## Flocculation suppression protein (SFL1), Saccharomyces cerevisiae

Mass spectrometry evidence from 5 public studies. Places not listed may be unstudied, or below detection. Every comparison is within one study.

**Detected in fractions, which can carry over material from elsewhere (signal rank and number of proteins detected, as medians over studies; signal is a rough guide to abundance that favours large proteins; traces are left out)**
• cultured cells, chromatin; #960 of 4000 (1 study)

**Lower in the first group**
• Zeocin vs untreated, in wild-type cells — chromatin fraction of alpha-factor G1-arrested Saccharomyces cerevisiae cells — 2.1x (n=3)

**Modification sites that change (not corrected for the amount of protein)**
• S161 phosphorylation (P20134): starvation vs exponential growth — Saccharomyces cerevisiae BY4741 cells — 1.6x lower (n=2)
• S208 phosphorylation (P20134): rapamycin for 1 h vs untreated, in npr1 deletion cells — Saccharomyces cerevisiae cells grown in synthetic dextrose complete medium — 1.9x lower (n=3)
• S212 phosphorylation (P20134): nitrogen starvation vs exponential growth, wild type — Saccharomyces cerevisiae wild-type cells grown in synthetic dextrose complete medium — 2.2x higher (n=6)
• S220 phosphorylation (P20134): heat shock vs exponential growth, both untreated — Saccharomyces cerevisiae cells grown in SD medium — 3.7x lower (n=3)
• S220 phosphorylation (P20134): starvation vs exponential growth — Saccharomyces cerevisiae BY4741 cells — 2.1x higher (n=2)
• S426 phosphorylation (P20134): nitrogen starvation vs exponential growth, wild type — Saccharomyces cerevisiae wild-type cells grown in synthetic dextrose complete medium — 2.3x higher (n=6)
• S513 phosphorylation (P20134): nitrogen starvation vs exponential growth, wild type — Saccharomyces cerevisiae wild-type cells grown in synthetic dextrose complete medium — 1.6x higher (n=6)
• S556 phosphorylation (P20134): 8 days of starvation vs exponential growth, both untreated — Saccharomyces cerevisiae cells grown in SD medium — quantified only in exponential untreated (n=3)
• S556 phosphorylation (P20134): nitrogen starvation vs exponential growth, wild type — Saccharomyces cerevisiae wild-type cells grown in synthetic dextrose complete medium — 3x higher (n=6)
• S579 phosphorylation (P20134): nitrogen starvation vs exponential growth, wild type — Saccharomyces cerevisiae wild-type cells grown in synthetic dextrose complete medium — 1.9x higher (n=6)
• S579 phosphorylation (P20134): starvation vs exponential growth — Saccharomyces cerevisiae BY4741 cells — 2.2x higher (n=2)
• S582 phosphorylation (P20134): rapamycin for 1 h vs untreated, in npr1 deletion cells — Saccharomyces cerevisiae cells grown in synthetic dextrose complete medium — 1.8x lower (n=3)
• S582 phosphorylation (P20134): heat shock vs exponential growth, both untreated — Saccharomyces cerevisiae cells grown in SD medium — 2.9x lower (n=3)
• S582 phosphorylation (P20134): starvation vs exponential growth — Saccharomyces cerevisiae BY4741 cells — 3.1x higher (n=2)
• S590 phosphorylation (P20134): starvation vs exponential growth — Saccharomyces cerevisiae BY4741 cells — 2.2x higher (n=2)
• S599 phosphorylation (P20134): 8 days of starvation vs exponential growth, both untreated — Saccharomyces cerevisiae cells grown in SD medium — quantified only in exponential untreated (n=3)
• S599 phosphorylation (P20134): heat shock vs exponential growth, both untreated — Saccharomyces cerevisiae cells grown in SD medium — 5.9x lower (n=3)
• S599 phosphorylation (P20134): starvation vs exponential growth — Saccharomyces cerevisiae BY4741 cells — 2.2x higher (n=2)
• S733 phosphorylation (P20134): rapamycin for 1 h vs untreated, in npr1 deletion cells — Saccharomyces cerevisiae cells grown in synthetic dextrose complete medium — 1.6x lower (n=3)
• T15 phosphorylation (P20134): nitrogen starvation vs exponential growth, wild type — Saccharomyces cerevisiae wild-type cells grown in synthetic dextrose complete medium — 3.9x higher (n=6)
• T595 phosphorylation (P20134): 8 days of starvation vs exponential growth, both untreated — Saccharomyces cerevisiae cells grown in SD medium — 1.8x higher (n=3)
• T595 phosphorylation (P20134): starvation vs exponential growth — Saccharomyces cerevisiae BY4741 cells — 4.9x higher (n=2)